Title: Caenorhabditis elegans his-3, Histone H2A

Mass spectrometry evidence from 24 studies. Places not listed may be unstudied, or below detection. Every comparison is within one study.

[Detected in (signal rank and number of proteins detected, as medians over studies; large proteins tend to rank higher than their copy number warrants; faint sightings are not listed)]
* gonad — #68 of 2500 (1 study)
* whole worm — #74 of 1400 (1 study)
* whole body — #180 of 5100 (7 studies, 13 to 720)
* L4 larva — #160 of 3800 (2 studies, 81 to 240)
* adult worm — #230 of 2100 (1 study)
* young adult — #280 of 3000 (2 studies, 150 to 410)
* germline — #160 of 720 (1 study)
* embryo — #310 of 1900 (1 study)
* whole organism — #480 of 4500 (5 studies, 170 to 810)
* whole animal — #640 of 4700 (2 studies, 160 to 1100)
* intestine — #470 of 2100 (1 study)

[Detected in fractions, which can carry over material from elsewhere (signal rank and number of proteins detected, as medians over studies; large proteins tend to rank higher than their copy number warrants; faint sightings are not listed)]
* whole animal, insoluble fraction — #160 of 3900 (1 study)
* L4 larva, mitochondria — #230 of 5900 (1 study)
* whole animal, polysomes — #220 of 2900 (1 study)

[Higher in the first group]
* insoluble fraction of lysate from non-synchronized hsp-17 deletion Caenorhabditis elegans heated at 37 °C; added Hsp16.2 vs no added chaperone: 2.8x (n=4)

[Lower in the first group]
* single whole adult Caenorhabditis elegans worms; adult day 10 vs adult day 5: quantified only in Day 5 (n=10)
* polysome fraction of Caenorhabditis elegans; GCN1 mutant vs wild type, young: 2.6x (n=3)
* insoluble fraction of lysate from non-synchronized hsp-17 deletion Caenorhabditis elegans heated at 37 °C; added Sip1 vs no added chaperone: 1.8x (n=4)
* whole adult C. elegans worms; day 5 vs day 1 of adulthood, wild type: 6.4x (n=4)
* whole adult C. elegans worms; day 15 vs day 1 of adulthood, wild type: 3x (n=4)

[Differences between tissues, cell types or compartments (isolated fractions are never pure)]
* Caenorhabditis elegans; gonad vs intestine, single-worm tissue: 9.8x higher (n=6)
* Caenorhabditis elegans; gonad vs intestine, tissue pooled from five worms: 4x higher (n=4)
* Caenorhabditis elegans; gonad vs intestine: 4.8x higher (n=3)